Title: Arabidopsis thaliana ABCB9 (ABC transporter B family member 9) [Q9M0M2]

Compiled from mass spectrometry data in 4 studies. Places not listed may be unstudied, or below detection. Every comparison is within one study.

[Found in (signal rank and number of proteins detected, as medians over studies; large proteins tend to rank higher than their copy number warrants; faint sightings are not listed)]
mature pollen: #2300 of 3700 (1 study)
seedling: #3400 of 5800 (1 study)
whole plant: #4900 of 10000 (1 study)

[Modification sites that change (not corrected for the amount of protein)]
K474 ubiquitination (K-ε-GG) (Q9M0M2): 10-day-old Arabidopsis thaliana seedlings; dexamethasone (10 µM, 6 h, VND7 induction) vs mock, in VND7-VP16-GR line: quantified only in VND7 DEX (n=4)
K478 ubiquitination (K-ε-GG) (Q9M0M2): 10-day-old Arabidopsis thaliana seedlings; dexamethasone (10 µM, 6 h, VND7 induction) vs mock, in VND7-VP16-GR line: 4.4× higher (n=4)